Canis lupus Isocitrate dehydrogenase (IDH3B)

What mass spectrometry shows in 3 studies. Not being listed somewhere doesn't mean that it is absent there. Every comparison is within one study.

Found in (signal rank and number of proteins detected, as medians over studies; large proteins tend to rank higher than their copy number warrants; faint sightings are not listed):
mammary tumor [rank 720 of 2000 (1 study)]
endothelial colony-forming cells [rank 2300 of 7200 (1 study)]

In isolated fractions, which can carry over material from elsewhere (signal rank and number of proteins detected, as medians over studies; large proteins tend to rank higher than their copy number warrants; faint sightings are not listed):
jejunum, mucus [rank 830 of 3500 (1 study)]
proximal colon, mucus [rank 800 of 3200 (1 study)]
duodenum, mucus [rank 860 of 3300 (1 study)]
distal colon, mucus [rank 900 of 3600 (1 study)]
cecum, mucus [rank 810 of 2700 (1 study)]